Title: CHLRE_14g627576v5, AAA+ ATPase domain-containing protein, Chlamydomonas reinhardtii

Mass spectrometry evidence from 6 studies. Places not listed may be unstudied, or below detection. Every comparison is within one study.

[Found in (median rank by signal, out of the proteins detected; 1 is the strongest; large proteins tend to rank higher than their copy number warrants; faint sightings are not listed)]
cultured cells; rank 2300 of 6200 (4 studies, 1700 to 4100)

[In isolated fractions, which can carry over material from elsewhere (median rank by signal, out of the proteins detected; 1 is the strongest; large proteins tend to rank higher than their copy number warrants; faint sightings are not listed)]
cultured cells, cilia; rank 12 of 820 (1 study)
cilia; rank 120 of 1100 (1 study)

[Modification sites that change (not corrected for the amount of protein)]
S111 phosphorylation (CHLRE_14g627576v5): Chlamydomonas reinhardtii cells | PetD ΔN vs wild type | 2.2× lower (n=4)